**Total anther fatty acids in the maize enr1 enoyl-ACP reductase mutant versus wild type**

Enoyl-ACP reductase catalyses the final reduction in each elongation cycle of plastid fatty acid synthase, which produces palmitic, stearic and oleic acids. The male-sterile enr1 mutant was obtained by EMS mutagenesis of inbred Zheng58. Mature-stage anthers of the mutant and the wild type were transesterified, and total fatty acid methyl esters were compared by GC-MS.

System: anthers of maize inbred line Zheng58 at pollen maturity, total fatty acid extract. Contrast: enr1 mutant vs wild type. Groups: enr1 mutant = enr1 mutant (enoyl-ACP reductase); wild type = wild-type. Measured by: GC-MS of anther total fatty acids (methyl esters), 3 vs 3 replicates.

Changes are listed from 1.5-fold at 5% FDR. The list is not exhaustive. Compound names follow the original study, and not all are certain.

Of 14 compounds tested, 2 were higher and 3 lower in “enr1 mutant” than in “wild type”.

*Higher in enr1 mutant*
* Lignoceric acid [2.1x, 3/3 agree]
* Behenic acid [1.9x, 3/3 agree]

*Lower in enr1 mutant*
* Oleic acid [37x, 3/3 agree]
* Palmitic acid [6.6x, 3/3 agree]
* Stearic acid [5x, 3/3 agree]

Oleic, palmitic and stearic acids drop sharply, and these are the end products of plastid de novo synthesis that enoyl-ACP reductase supports. Behenic and lignoceric acids, which are very-long-chain acids made by elongation outside the plastid, are modestly higher. The mutant comes from EMS mutagenesis and may carry other background mutations.